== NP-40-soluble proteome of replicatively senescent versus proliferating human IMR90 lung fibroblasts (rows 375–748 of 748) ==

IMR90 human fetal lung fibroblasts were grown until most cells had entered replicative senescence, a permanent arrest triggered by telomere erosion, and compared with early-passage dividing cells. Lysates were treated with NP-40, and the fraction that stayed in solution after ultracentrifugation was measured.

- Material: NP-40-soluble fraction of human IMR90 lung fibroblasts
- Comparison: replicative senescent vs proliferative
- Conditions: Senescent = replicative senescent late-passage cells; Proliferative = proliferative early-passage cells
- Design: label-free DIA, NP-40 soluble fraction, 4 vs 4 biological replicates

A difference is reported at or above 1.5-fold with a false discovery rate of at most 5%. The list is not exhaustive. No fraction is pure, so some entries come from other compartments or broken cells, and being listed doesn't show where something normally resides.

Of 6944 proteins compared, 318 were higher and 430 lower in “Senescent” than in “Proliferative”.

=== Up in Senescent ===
- ACSF2, Medium-chain acyl-CoA ligase ACSF2, mitochondrial; 1.7-fold, 4/4 agree
- FDXR, NADPH:adrenodoxin oxidoreductase, mitochondrial; 1.7-fold, 4/4 agree
- TGFBR3, Transforming growth factor beta receptor type 3; 1.7-fold, 4/4 agree
- SH3D19, SH3 domain-containing protein 19; 1.7-fold, 4/4 agree
- WASF3, Actin-binding protein WASF3; 1.7-fold, 4/4 agree
- DOCK11, Dedicator of cytokinesis protein 11; 1.7-fold, 4/4 agree
- COL18A1, Collagen alpha-1(XVIII) chain; 1.7-fold, 4/4 agree
- STIM1, Stromal interaction molecule 1; 1.7-fold, 4/4 agree
- STEAP3, Metalloreductase STEAP3; 1.7-fold, 4/4 agree
- ALDH6A1, Methylmalonate-semialdehyde/malonate-semialdehyde dehydrogenase [acylating], mitochondrial; 1.7-fold, 4/4 agree
- CLU, Clusterin; 1.7-fold, 4/4 agree
- GPC6, Glypican-6; 1.7-fold, 4/4 agree
- TRIM22, E3 ubiquitin-protein ligase TRIM22; 1.7-fold, 4/4 agree
- SPON2, Spondin-2; 1.7-fold, 4/4 agree
- TBXAS1, Thromboxane-A synthase; 1.7-fold, 4/4 agree
- PLBD2, Putative phospholipase B-like 2; 1.6-fold, 4/4 agree
- NATD1, Protein NATD1; 1.6-fold, 4/4 agree
- HSPA4L, Heat shock 70 kDa protein 4L; 1.6-fold, 4/4 agree
- CD9, CD9 antigen; 1.6-fold, 4/4 agree
- GALC, Galactocerebrosidase; 1.6-fold, 4/4 agree
- SUGCT, Succinyl-CoA:glutarate CoA-transferase; 1.6-fold, 4/4 agree
- ASAH1, Acid ceramidase; 1.6-fold, 4/4 agree
- ITGB3, Integrin beta-3; 1.6-fold, 4/4 agree
- AK5, Adenylate kinase isoenzyme 5; 1.6-fold, 4/4 agree
- EDIL3, EGF-like repeat and discoidin I-like domain-containing protein 3; 1.6-fold, 4/4 agree
- KCNMA1, Calcium-activated potassium channel subunit alpha-1; 1.6-fold, 4/4 agree
- PROS1, Vitamin K-dependent protein S; 1.6-fold, 4/4 agree
- LTBP1, Latent-transforming growth factor beta-binding protein 1; 1.6-fold, 4/4 agree
- MINK1, Misshapen-like kinase 1; 1.6-fold, 4/4 agree
- HGSNAT, Heparan-alpha-glucosaminide N-acetyltransferase; 1.6-fold, 4/4 agree
- PRKG1, cGMP-dependent protein kinase 1; 1.6-fold, 4/4 agree
- DCN, Decorin; 1.6-fold, 4/4 agree
- EPB41L1, Erythrocyte membrane protein band 4.1 like 1; 1.6-fold, 4/4 agree
- PDE5A, cGMP-specific 3',5'-cyclic phosphodiesterase; 1.6-fold, 4/4 agree
- HMGCL, Hydroxymethylglutaryl-CoA lyase, mitochondrial; 1.6-fold, 4/4 agree
- GNS, N-acetylglucosamine-6-sulfatase; 1.6-fold, 4/4 agree
- FN3K, Fructosamine-3-kinase; 1.6-fold, 4/4 agree
- CEP170B, Centrosomal protein of 170 kDa protein B; 1.6-fold, 4/4 agree
- LIPA, Lysosomal acid lipase/cholesteryl ester hydrolase; 1.6-fold, 4/4 agree
- ABL2, Tyrosine-protein kinase ABL2; 1.6-fold, 4/4 agree
- ANXA4, Annexin A4; 1.6-fold, 4/4 agree
- PBLD, Phenazine biosynthesis-like domain-containing protein; 1.6-fold, 4/4 agree
- HTATIP2, Protein HTATIP2; 1.6-fold, 4/4 agree
- FAS, Tumor necrosis factor receptor superfamily member 6; 1.6-fold, 4/4 agree
- VAC14, Protein VAC14 homolog; 1.6-fold, 4/4 agree
- CYP27A1, Sterol 26-hydroxylase, mitochondrial; 1.6-fold, 4/4 agree
- PEX11B, Peroxisomal membrane protein 11B; 1.6-fold, 4/4 agree
- TBC1D2, TBC1 domain family member 2A; 1.6-fold, 4/4 agree
- WFS1, Wolframin; 1.6-fold, 4/4 agree
- IDS, Iduronate 2-sulfatase; 1.6-fold, 4/4 agree
- MYO6, Unconventional myosin-VI; 1.6-fold, 4/4 agree
- POSTN, Periostin; 1.6-fold, 4/4 agree
- CTSZ, Cathepsin Z; 1.6-fold, 4/4 agree
- SLC2A13, Proton myo-inositol cotransporter; 1.6-fold, 4/4 agree
- SERPINI1, Neuroserpin; 1.6-fold, 4/4 agree
- KCTD12, BTB/POZ domain-containing protein KCTD12; 1.6-fold, 4/4 agree
- LGMN, Legumain; 1.6-fold, 4/4 agree
- TST, Thiosulfate sulfurtransferase; 1.6-fold, 4/4 agree
- LGALS3, Galectin-3; 1.6-fold, 4/4 agree
- NLRX1, NLR family member X1; 1.6-fold, 4/4 agree
- IGFBP7, Insulin-like growth factor-binding protein 7; 1.6-fold, 4/4 agree
- CMBL, Carboxymethylenebutenolidase homolog; 1.6-fold, 4/4 agree
- DOCK6, Dedicator of cytokinesis protein 6; 1.6-fold, 4/4 agree
- CMAS, N-acylneuraminate cytidylyltransferase; 1.6-fold, 4/4 agree
- SEMA3C, Semaphorin-3C; 1.6-fold, 4/4 agree
- ZKSCAN1, Zinc finger protein with KRAB and SCAN domains 1; 1.6-fold, 4/4 agree
- EHHADH, Peroxisomal bifunctional enzyme; 1.6-fold, 4/4 agree
- HNMT, Histamine N-methyltransferase; 1.6-fold, 4/4 agree
- JCAD, Junctional cadherin 5-associated protein; 1.6-fold, 4/4 agree
- OSBPL8, Oxysterol-binding protein-related protein 8; 1.6-fold, 4/4 agree
- ETFDH, Electron transfer flavoprotein-ubiquinone oxidoreductase, mitochondrial; 1.6-fold, 4/4 agree
- BDKRB2, B2 bradykinin receptor; 1.6-fold, 3/3 agree
- PRKAB2, 5'-AMP-activated protein kinase subunit beta-2; 1.6-fold, 4/4 agree
- LMOD1, Leiomodin-1; 1.6-fold, 4/4 agree
- HIBADH, 3-hydroxyisobutyrate dehydrogenase, mitochondrial; 1.6-fold, 4/4 agree
- AK3, GTP:AMP phosphotransferase AK3, mitochondrial; 1.6-fold, 4/4 agree
- NCAM2, Neural cell adhesion molecule 2; 1.6-fold, 4/4 agree
- ERMP1, Endoplasmic reticulum metallopeptidase 1; 1.6-fold, 4/4 agree
- TP53I3, Quinone oxidoreductase PIG3; 1.6-fold, 4/4 agree
- MFSD11, UNC93-like protein MFSD11; 1.6-fold, 4/4 agree
- DNASE1L1, Deoxyribonuclease-1-like 1; 1.6-fold, 4/4 agree
- HEXA, Beta-hexosaminidase subunit alpha; 1.6-fold, 4/4 agree
- STX18, Syntaxin-18; 1.6-fold, 4/4 agree
- SDSL, Serine dehydratase-like; 1.6-fold, 4/4 agree
- DKK3, Dickkopf-related protein 3; 1.6-fold, 4/4 agree
- SERPINB1, Leukocyte elastase inhibitor; 1.6-fold, 4/4 agree
- TMOD2, Tropomodulin-2; 1.6-fold, 4/4 agree
- LMF1, Lipase maturation factor 1; 1.6-fold, 4/4 agree
- DBN1, Drebrin; 1.6-fold, 4/4 agree
- TXNRD2, Thioredoxin reductase 2, mitochondrial; 1.6-fold, 4/4 agree
- PLEKHM2, Pleckstrin homology domain-containing family M member 2; 1.6-fold, 4/4 agree
- TTN, Titin; 1.6-fold, 4/4 agree
- DHRS7, Dehydrogenase/reductase SDR family member 7; 1.6-fold, 4/4 agree
- ADA, Adenosine deaminase; 1.6-fold, 4/4 agree
- PIK3IP1, Phosphoinositide-3-kinase-interacting protein 1; 1.6-fold, 4/4 agree
- ALDH1L2, Mitochondrial 10-formyltetrahydrofolate dehydrogenase; 1.6-fold, 4/4 agree
- CAST, Calpastatin; 1.6-fold, 4/4 agree
- PPP1R12C, Protein phosphatase 1 regulatory subunit 12C; 1.6-fold, 4/4 agree
- NRBP2, Nuclear receptor-binding protein 2; 1.6-fold, 4/4 agree
- MMAA, Methylmalonic aciduria type A protein, mitochondrial; 1.6-fold, 4/4 agree
- STX12, Syntaxin-12; 1.5-fold, 4/4 agree
- CASP1, Caspase-1; 1.5-fold, 4/4 agree
- DYNC2LI1, Cytoplasmic dynein 2 light intermediate chain 1; 1.5-fold, 4/4 agree
- ABCC10, ATP-binding cassette sub-family C member 10; 1.5-fold, 4/4 agree
- RNASET2, Ribonuclease T2; 1.5-fold, 4/4 agree
- HEATR5A, HEAT repeat-containing protein 5A; 1.5-fold, 4/4 agree
- AFG1L, AFG1-like ATPase; 1.5-fold, 3/3 agree
- ARMC9, LisH domain-containing protein ARMC9; 1.5-fold, 4/4 agree
- RAI14, Ankycorbin; 1.5-fold, 4/4 agree
- VAT1, Synaptic vesicle membrane protein VAT-1 homolog; 1.5-fold, 4/4 agree
- P4HA1, Prolyl 4-hydroxylase subunit alpha-1; 1.5-fold, 4/4 agree
- CDCP1, CUB domain-containing protein 1; 1.5-fold, 4/4 agree
- LPAR1, Lysophosphatidic acid receptor 1; 1.5-fold, 4/4 agree
- ANXA3, Annexin A3; 1.5-fold, 4/4 agree
- CTBS, Di-N-acetylchitobiase; 1.5-fold, 4/4 agree
- SSH3, Protein phosphatase Slingshot homolog 3; 1.5-fold, 4/4 agree
- PCYOX1, Prenylcysteine oxidase 1; 1.5-fold, 4/4 agree
- C6orf136, Uncharacterized protein C6orf136; 1.5-fold, 4/4 agree
- RTN1, Reticulon-1; 1.5-fold, 4/4 agree
- IQSEC1, IQ motif and Sec7 domain ArfGEF 1; 1.5-fold, 4/4 agree
- PNPLA6, Patatin-like phospholipase domain-containing protein 6; 1.5-fold, 4/4 agree
- HINT3, Adenosine 5'-monophosphoramidase HINT3; 1.5-fold, 4/4 agree
- PTPN1, Tyrosine-protein phosphatase non-receptor type 1; 1.5-fold, 4/4 agree
- CCDC9B, Coiled-coil domain-containing protein 9B; 1.5-fold, 4/4 agree
- LDAF1, Lipid droplet assembly factor 1; 1.5-fold, 4/4 agree
- GDAP2, Ganglioside-induced differentiation-associated protein 2; 1.5-fold, 4/4 agree
- TMEM175, Endosomal/lysosomal proton channel TMEM175; 1.5-fold, 4/4 agree
- GSTK1, Glutathione S-transferase kappa 1; 1.5-fold, 4/4 agree
- HLA-B, HLA class I histocompatibility antigen, B alpha chain; 1.5-fold, 4/4 agree
- OMA1, Metalloendopeptidase OMA1, mitochondrial; 1.5-fold, 2/2 agree
- RUFY3, Protein RUFY3; 1.5-fold, 4/4 agree
- RNF13, E3 ubiquitin-protein ligase RNF13; 1.5-fold, 4/4 agree
- BAG3, BAG family molecular chaperone regulator 3; 1.5-fold, 4/4 agree
- PLOD2, Procollagen-lysine,2-oxoglutarate 5-dioxygenase 2; 1.5-fold, 4/4 agree
- LUM, Lumican; 1.5-fold, 4/4 agree
- DST, Dystonin; 1.5-fold, 4/4 agree
- PARP4, Protein mono-ADP-ribosyltransferase PARP4; 1.5-fold, 4/4 agree
- DMXL2, DmX-like protein 2; 1.5-fold, 4/4 agree
- TMEM263, Transmembrane protein 263; 1.5-fold, 4/4 agree
- F10, Coagulation factor X; 1.5-fold, 4/4 agree

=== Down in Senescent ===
- MET, Hepatocyte growth factor receptor; 1.9-fold, 4/4 agree
- TP53I11, Tumor protein p53-inducible protein 11; 1.9-fold, 4/4 agree
- TACC3, Transforming acidic coiled-coil-containing protein 3; 1.9-fold, 4/4 agree
- WDHD1, WD repeat and HMG-box DNA-binding protein 1; 1.9-fold, 4/4 agree
- CIP2A, Protein CIP2A; 1.9-fold, 4/4 agree
- CDCA3, Cell division cycle-associated protein 3; 1.9-fold, 2/2 agree
- RNASEH2B, Ribonuclease H2 subunit B; 1.9-fold, 4/4 agree
- AURKA, Aurora kinase A; 1.9-fold, 4/4 agree
- YJU2, Splicing factor YJU2; 1.8-fold, 4/4 agree
- RNASEH2C, Ribonuclease H2 subunit C; 1.8-fold, 4/4 agree
- FRG1, Protein FRG1; 1.8-fold, 4/4 agree
- DNAJC9, DnaJ homolog subfamily C member 9; 1.8-fold, 4/4 agree
- HAT1, Histone acetyltransferase type B catalytic subunit; 1.8-fold, 4/4 agree
- EEF1AKMT2, EEF1A lysine methyltransferase 2; 1.8-fold, 4/4 agree
- PXK, PX domain-containing protein kinase-like protein; 1.8-fold, 4/4 agree
- COL2A1, Collagen alpha-1(II) chain; 1.8-fold, 4/4 agree
- CWF19L2, CWF19-like protein 2; 1.8-fold, 2/2 agree
- TMEM106A, Transmembrane protein 106A; 1.8-fold, 3/3 agree
- LIG1, DNA ligase 1; 1.8-fold, 4/4 agree
- SF3B5, Splicing factor 3B subunit 5; 1.8-fold, 4/4 agree
- SLC12A7, Solute carrier family 12 member 7; 1.8-fold, 4/4 agree
- TBX5, T-box transcription factor TBX5; 1.8-fold, 4/4 agree
- SMC5, Structural maintenance of chromosomes protein 5; 1.8-fold, 4/4 agree
- NUF2, Kinetochore protein Nuf2; 1.8-fold, 4/4 agree
- SIRPA, Tyrosine-protein phosphatase non-receptor type substrate 1; 1.8-fold, 4/4 agree
- RCC2, Protein RCC2; 1.8-fold, 4/4 agree
- ZWINT, Outer kinetochore KNL1 complex subunit ZWINT; 1.8-fold, 4/4 agree
- RFC4, Replication factor C subunit 4; 1.8-fold, 4/4 agree
- SPDL1, Protein Spindly; 1.8-fold, 4/4 agree
- UBR7, Putative E3 ubiquitin-protein ligase UBR7; 1.8-fold, 4/4 agree
- TMA16, Translation machinery-associated protein 16; 1.8-fold, 4/4 agree
- SLC2A12, Solute carrier family 2, facilitated glucose transporter member 12; 1.8-fold, 4/4 agree
- MAD2L2, Mitotic spindle assembly checkpoint protein MAD2B; 1.8-fold, 3/3 agree
- SIRT1, NAD-dependent protein deacetylase sirtuin-1; 1.8-fold, 4/4 agree
- WSB2, WD repeat and SOCS box-containing protein 2; 1.8-fold, 4/4 agree
- UTP25, U3 small nucleolar RNA-associated protein 25 homolog; 1.8-fold, 4/4 agree
- C5orf24, UPF0461 protein C5orf24; 1.8-fold, 4/4 agree
- STMN1, Stathmin; 1.8-fold, 4/4 agree
- ASF1A, Histone chaperone ASF1A; 1.8-fold, 4/4 agree
- BDKRB1, B1 bradykinin receptor; 1.8-fold, 4/4 agree
- APCDD1L, Protein APCDD1-like; 1.8-fold, 3/3 agree
- MCMBP, Mini-chromosome maintenance complex-binding protein; 1.8-fold, 4/4 agree
- PARP1, Poly [ADP-ribose] polymerase 1; 1.8-fold, 4/4 agree
- EDRF1, Erythroid differentiation-related factor 1; 1.8-fold, 4/4 agree
- RPA3, Replication protein A 14 kDa subunit; 1.8-fold, 4/4 agree
- IREB2, Iron-responsive element-binding protein 2; 1.8-fold, 4/4 agree
- RACGAP1, Rac GTPase-activating protein 1; 1.7-fold, 4/4 agree
- CHAF1A, Chromatin assembly factor 1 subunit A; 1.7-fold, 2/2 agree
- TFAP4, Transcription factor AP-4; 1.7-fold, 4/4 agree
- HOXA5, Homeobox protein Hox-A5; 1.7-fold, 4/4 agree
- NUDT1, Oxidized purine nucleoside triphosphate hydrolase; 1.7-fold, 4/4 agree
- RNASEH2A, Ribonuclease H2 subunit A; 1.7-fold, 4/4 agree
- TRIR, Telomerase RNA component interacting RNase; 1.7-fold, 4/4 agree
- TRDMT1, tRNA (cytosine(38)-C(5))-methyltransferase; 1.7-fold, 4/4 agree
- INTS4, Integrator complex subunit 4; 1.7-fold, 4/4 agree
- SRP9, Signal recognition particle 9 kDa protein; 1.7-fold, 4/4 agree
- HMGB1, High mobility group protein B1; 1.7-fold, 4/4 agree
- LBR, Delta(14)-sterol reductase LBR; 1.7-fold, 4/4 agree
- SLC5A6, Sodium-dependent multivitamin transporter; 1.7-fold, 4/4 agree
- KHDRBS3, KH domain-containing, RNA-binding, signal transduction-associated protein 3; 1.7-fold, 4/4 agree
- MGMT, Methylated-DNA--protein-cysteine methyltransferase; 1.7-fold, 4/4 agree
- TRIP13, Pachytene checkpoint protein 2 homolog; 1.7-fold, 4/4 agree
- NFATC2IP, NFATC2-interacting protein; 1.7-fold, 4/4 agree
- BACE2, Beta-secretase 2; 1.7-fold, 2/2 agree
- DDX47, Probable ATP-dependent RNA helicase DDX47; 1.7-fold, 4/4 agree
- ISYNA1, Inositol-3-phosphate synthase 1; 1.7-fold, 4/4 agree
- ANAPC16, Anaphase-promoting complex subunit 16; 1.7-fold, 4/4 agree
- TOE1, Target of EGR1 protein 1; 1.7-fold, 4/4 agree
- CYB5R2, NADH-cytochrome b5 reductase 2; 1.7-fold, 4/4 agree
- SCD, Stearoyl-CoA desaturase; 1.7-fold, 4/4 agree
- RSBN1L, Lysine-specific demethylase RSBN1L; 1.7-fold, 4/4 agree
- FOXP1, Forkhead box protein P1; 1.7-fold, 4/4 agree
- ORC5, Origin recognition complex subunit 5; 1.7-fold, 4/4 agree
- CEMIP, Cell migration-inducing and hyaluronan-binding protein; 1.7-fold, 4/4 agree
- DSN1, Kinetochore-associated protein DSN1 homolog; 1.7-fold, 4/4 agree
- RGN, Regucalcin; 1.7-fold, 4/4 agree
- MID1IP1, Mid1-interacting protein 1; 1.7-fold, 4/4 agree
- KDM8, Bifunctional peptidase and arginyl-hydroxylase JMJD5; 1.7-fold, 4/4 agree
- SPHK1, Sphingosine kinase 1; 1.7-fold, 4/4 agree
- ALYREF, Aly/REF export factor; 1.7-fold, 4/4 agree
- SHMT1, Serine hydroxymethyltransferase, cytosolic; 1.7-fold, 4/4 agree
- POLD3, DNA polymerase delta subunit 3; 1.7-fold, 4/4 agree
- AKAP12, A-kinase anchor protein 12; 1.7-fold, 4/4 agree
- OSBPL6, Oxysterol-binding protein-related protein 6; 1.7-fold, 4/4 agree
- FADS2, Acyl-CoA 6-desaturase; 1.7-fold, 4/4 agree
- DHPS, Deoxyhypusine synthase; 1.7-fold, 4/4 agree
- SEMA4C, Semaphorin-4C; 1.7-fold, 4/4 agree
- MSH6, DNA mismatch repair protein Msh6; 1.7-fold, 4/4 agree
- EED, Polycomb protein EED; 1.7-fold, 4/4 agree
- HMGB3, High mobility group protein B3; 1.7-fold, 4/4 agree
- MTA2, Metastasis-associated protein MTA2; 1.7-fold, 4/4 agree
- RBM8A, RNA-binding protein 8A; 1.7-fold, 4/4 agree
- ERCC6L, DNA excision repair protein ERCC-6-like; 1.7-fold, 4/4 agree
- H4C1, Histone H4; 1.7-fold, 4/4 agree
- OBSL1, Obscurin-like protein 1; 1.7-fold, 4/4 agree
- FKBP5, Peptidyl-prolyl cis-trans isomerase FKBP5; 1.7-fold, 4/4 agree
- EXOSC6, Exosome complex component MTR3; 1.7-fold, 4/4 agree
- ISG15, Ubiquitin-like protein ISG15; 1.6-fold, 4/4 agree
- RIOK1, Serine/threonine-protein kinase RIO1; 1.6-fold, 4/4 agree
- PIN4, Peptidyl-prolyl cis-trans isomerase NIMA-interacting 4; 1.6-fold, 4/4 agree
- POLR2F, DNA-directed RNA polymerases I, II, and III subunit RPABC2; 1.6-fold, 4/4 agree
- RIOX2, Ribosomal oxygenase 2; 1.6-fold, 4/4 agree
- PTPRF, Receptor-type tyrosine-protein phosphatase F; 1.6-fold, 4/4 agree
- OLFML3, Olfactomedin-like protein 3; 1.6-fold, 4/4 agree
- POLD1, DNA polymerase delta catalytic subunit; 1.6-fold, 4/4 agree
- RXRA, Retinoic acid receptor RXR-alpha; 1.6-fold, 4/4 agree
- SNRPD2, Small nuclear ribonucleoprotein Sm D2; 1.6-fold, 4/4 agree
- VCAM1, Vascular cell adhesion protein 1; 1.6-fold, 4/4 agree
- DDX49, Probable ATP-dependent RNA helicase DDX49; 1.6-fold, 4/4 agree
- GAR1, H/ACA ribonucleoprotein complex subunit 1; 1.6-fold, 4/4 agree
- KBTBD4, Kelch repeat and BTB domain-containing protein 4; 1.6-fold, 4/4 agree
- GFRA1, GDNF family receptor alpha-1; 1.6-fold, 4/4 agree
- GTF2A2, Transcription initiation factor IIA subunit 2; 1.6-fold, 4/4 agree
- SP3, Transcription factor Sp3; 1.6-fold, 4/4 agree
- CDKN2AIPNL, CDKN2AIP N-terminal-like protein; 1.6-fold, 3/3 agree
- ZNF326, DBIRD complex subunit ZNF326; 1.6-fold, 4/4 agree
- RAB31, Ras-related protein Rab-31; 1.6-fold, 4/4 agree
- NR2C2AP, Nuclear receptor 2C2-associated protein; 1.6-fold, 4/4 agree
- JPT1, Jupiter microtubule associated homolog 1; 1.6-fold, 4/4 agree
- ETS1, Protein C-ets-1; 1.6-fold, 4/4 agree
- PXMP4, Peroxisomal membrane protein 4; 1.6-fold, 4/4 agree
- TGFBR1, TGF-beta receptor type-1; 1.6-fold, 4/4 agree
- SMARCC1, SWI/SNF complex subunit SMARCC1; 1.6-fold, 4/4 agree
- CCN1, CCN family member 1; 1.6-fold, 4/4 agree
- RBBP4, Histone-binding protein RBBP4; 1.6-fold, 4/4 agree
- UAP1, UDP-N-acetylhexosamine pyrophosphorylase; 1.6-fold, 4/4 agree
- FOXC2, Forkhead box protein C2; 1.6-fold, 3/3 agree
- EMG1, Ribosomal RNA small subunit methyltransferase NEP1; 1.6-fold, 4/4 agree
- GTF3C4, General transcription factor 3C polypeptide 4; 1.6-fold, 4/4 agree
- POLD2, DNA polymerase delta subunit 2; 1.6-fold, 4/4 agree
- CTDSPL2, CTD small phosphatase-like protein 2; 1.6-fold, 4/4 agree
- CNNM3, Metal transporter CNNM3; 1.6-fold, 4/4 agree
- RFC5, Replication factor C subunit 5; 1.6-fold, 4/4 agree
- GREM1, Gremlin-1; 1.6-fold, 4/4 agree
- EXOSC4, Exosome complex component RRP41; 1.6-fold, 4/4 agree
- EXOSC7, Exosome complex component RRP42; 1.6-fold, 4/4 agree
- PDGFRA, Platelet-derived growth factor receptor alpha; 1.6-fold, 4/4 agree
- HPF1, Histone PARylation factor 1; 1.6-fold, 4/4 agree
- SNRPF, Small nuclear ribonucleoprotein F; 1.6-fold, 4/4 agree
- CIZ1, Cip1-interacting zinc finger protein; 1.6-fold, 4/4 agree
- MORC3, MORC family CW-type zinc finger protein 3; 1.6-fold, 4/4 agree
- TAGLN3, Transgelin-3; 1.6-fold, 4/4 agree
- PRRX1, Paired mesoderm homeobox protein 1; 1.6-fold, 4/4 agree
- MSMO1, Methylsterol monooxygenase 1; 1.6-fold, 4/4 agree
- SCARA3, Scavenger receptor class A member 3; 1.6-fold, 4/4 agree
- EXOSC8, Exosome complex component RRP43; 1.6-fold, 4/4 agree
- RSRC2, Arginine/serine-rich coiled-coil protein 2; 1.6-fold, 4/4 agree
- ACTR5, Actin-related protein 5; 1.6-fold, 4/4 agree
- CBX3, Chromobox protein homolog 3; 1.6-fold, 4/4 agree
- AK6, Adenylate kinase isoenzyme 6; 1.6-fold, 4/4 agree
- CHTOP, Chromatin target of PRMT1 protein; 1.6-fold, 4/4 agree
- LUC7L, Putative RNA-binding protein Luc7-like 1; 1.6-fold, 4/4 agree
- PFDN1, Prefoldin subunit 1; 1.6-fold, 4/4 agree
- GPRC5A, Retinoic acid-induced protein 3; 1.6-fold, 4/4 agree
- SLC7A11, Cystine/glutamate transporter; 1.6-fold, 4/4 agree
- SEPTIN10, Septin-10; 1.6-fold, 4/4 agree
- BUB1B, Mitotic checkpoint serine/threonine-protein kinase BUB1 beta; 1.6-fold, 4/4 agree
- CBX1, Chromobox protein homolog 1; 1.6-fold, 4/4 agree
- DYNC2I2, Cytoplasmic dynein 2 intermediate chain 2; 1.6-fold, 4/4 agree
- CDH6, Cadherin-6; 1.6-fold, 4/4 agree
- CKAP2, Cytoskeleton-associated protein 2; 1.6-fold, 4/4 agree
- PSIP1, PC4 and SFRS1-interacting protein; 1.6-fold, 4/4 agree
- TRAF1, TNF receptor-associated factor 1; 1.6-fold, 4/4 agree
- RRM1, Ribonucleoside-diphosphate reductase large subunit; 1.6-fold, 4/4 agree
- NAB2, NGFI-A-binding protein 2; 1.6-fold, 4/4 agree
- EXOSC2, Exosome complex component RRP4; 1.6-fold, 4/4 agree
- SMARCD3, SWI/SNF-related matrix-associated actin-dependent regulator of chromatin subfamily D member 3; 1.6-fold, 4/4 agree
- YRDC, Threonylcarbamoyl-AMP synthase; 1.6-fold, 4/4 agree
- CMTR1, Cap-specific mRNA (nucleoside-2'-O-)-methyltransferase 1; 1.6-fold, 4/4 agree
- PCNA, Proliferating cell nuclear antigen; 1.6-fold, 4/4 agree
- RPA2, Replication protein A 32 kDa subunit; 1.6-fold, 4/4 agree
- PCBD2, Pterin-4-alpha-carbinolamine dehydratase 2; 1.6-fold, 4/4 agree
- FBXL12, F-box/LRR-repeat protein 12; 1.6-fold, 4/4 agree
- DDX21, Nucleolar RNA helicase 2; 1.6-fold, 4/4 agree
- LIN54, Protein lin-54 homolog; 1.6-fold, 4/4 agree
- DCK, Deoxycytidine kinase; 1.6-fold, 4/4 agree
- BRD2, Bromodomain-containing protein 2; 1.6-fold, 4/4 agree
- DTYMK, Thymidylate kinase; 1.6-fold, 4/4 agree
- ANO1, Anoctamin-1; 1.6-fold, 4/4 agree
- ZNHIT6, Box C/D snoRNA protein 1; 1.6-fold, 4/4 agree
- PRSS12, Neurotrypsin; 1.6-fold, 4/4 agree
- RBBP7, Histone-binding protein RBBP7; 1.6-fold, 4/4 agree
- FOSL2, Fos-related antigen 2; 1.6-fold, 4/4 agree
- CHAC2, Glutathione-specific gamma-glutamylcyclotransferase 2; 1.6-fold, 4/4 agree
- SUMO2, Small ubiquitin-related modifier 2; 1.6-fold, 4/4 agree
- SLC19A1, Reduced folate transporter; 1.6-fold, 4/4 agree
- DSCC1, Sister chromatid cohesion protein DCC1; 1.6-fold, 2/2 agree
- PTMA, Prothymosin alpha; 1.6-fold, 4/4 agree
- CENPK, Centromere protein K; 1.6-fold, 3/3 agree
- CPNE2, Copine-2; 1.6-fold, 4/4 agree
- ORC2, Origin recognition complex subunit 2; 1.6-fold, 4/4 agree
- BCL2, Apoptosis regulator Bcl-2; 1.6-fold, 4/4 agree
- GTF3C3, General transcription factor 3C polypeptide 3; 1.5-fold, 4/4 agree
- TIMM17A, Mitochondrial import inner membrane translocase subunit Tim17-A; 1.5-fold, 4/4 agree
- GABPB1, GA-binding protein subunit beta-1; 1.5-fold, 4/4 agree
- AEBP2, Zinc finger protein AEBP2; 1.5-fold, 2/2 agree
- LRWD1, Leucine-rich repeat and WD repeat-containing protein 1; 1.5-fold, 4/4 agree
- H2BC12L, Histone H2B type F-S; 1.5-fold, 3/3 agree
- EXOSC9, Exosome complex component RRP45; 1.5-fold, 4/4 agree
- POGK, Pogo transposable element with KRAB domain; 1.5-fold, 4/4 agree
- TGFB1, Transforming growth factor beta-1 proprotein; 1.5-fold, 4/4 agree
- CCDC97, Coiled-coil domain-containing protein 97; 1.5-fold, 4/4 agree
- ELF2, ETS-related transcription factor Elf-2; 1.5-fold, 4/4 agree
- TMEM132A, Transmembrane protein 132A; 1.5-fold, 4/4 agree
- MRPL17, Large ribosomal subunit protein bL17m; 1.5-fold, 4/4 agree
- DHX30, ATP-dependent RNA helicase DHX30; 1.5-fold, 4/4 agree
- RBM3, RNA-binding protein 3; 1.5-fold, 4/4 agree
- BOP1, Ribosome biogenesis protein BOP1; 1.5-fold, 4/4 agree
- CMTM3, CKLF-like MARVEL transmembrane domain-containing protein 3; 1.5-fold, 4/4 agree
- RBM7, RNA-binding protein 7; 1.5-fold, 4/4 agree
- BCKDHB, 2-oxoisovalerate dehydrogenase subunit beta, mitochondrial; 1.5-fold, 4/4 agree
- SMARCD1, SWI/SNF-related matrix-associated actin-dependent regulator of chromatin subfamily D member 1; 1.5-fold, 4/4 agree
- PAFAH1B3, Platelet-activating factor acetylhydrolase IB subunit alpha1; 1.5-fold, 4/4 agree
- SGMS2, Phosphatidylcholine:ceramide cholinephosphotransferase 2; 1.5-fold, 4/4 agree
- CRNKL1, Crooked neck-like protein 1; 1.5-fold, 4/4 agree
- ADNP, Activity-dependent neuroprotector homeobox protein; 1.5-fold, 4/4 agree
- YY1, Transcriptional repressor protein YY1; 1.5-fold, 4/4 agree
- HLTF, Helicase-like transcription factor; 1.5-fold, 4/4 agree
- CASP2, Caspase-2; 1.5-fold, 4/4 agree
- CRIP2, Cysteine-rich protein 2; 1.5-fold, 4/4 agree
- EXOSC5, Exosome complex component RRP46; 1.5-fold, 4/4 agree
- NSMCE4A, Non-structural maintenance of chromosomes element 4 homolog A; 1.5-fold, 4/4 agree
- PDCD2, Programmed cell death protein 2; 1.5-fold, 4/4 agree
- INIP, SOSS complex subunit C; 1.5-fold, 4/4 agree
- SNRPD3, Small nuclear ribonucleoprotein Sm D3; 1.5-fold, 4/4 agree
- FABP5, Fatty acid-binding protein 5; 1.5-fold, 4/4 agree
- PTOV1, Prostate tumor-overexpressed gene 1 protein; 1.5-fold, 4/4 agree
- CLDN4, Claudin-4; 1.5-fold, 4/4 agree
- NFYB, Nuclear transcription factor Y subunit beta; 1.5-fold, 4/4 agree
- SMC1A, Structural maintenance of chromosomes protein 1A; 1.5-fold, 4/4 agree
- DCUN1D5, DCN1-like protein 5; 1.5-fold, 4/4 agree
- SNRPD1, Small nuclear ribonucleoprotein Sm D1; 1.5-fold, 4/4 agree
- C1orf198, Uncharacterized protein C1orf198; 1.5-fold, 4/4 agree
- WAPL, Wings apart-like protein homolog; 1.5-fold, 4/4 agree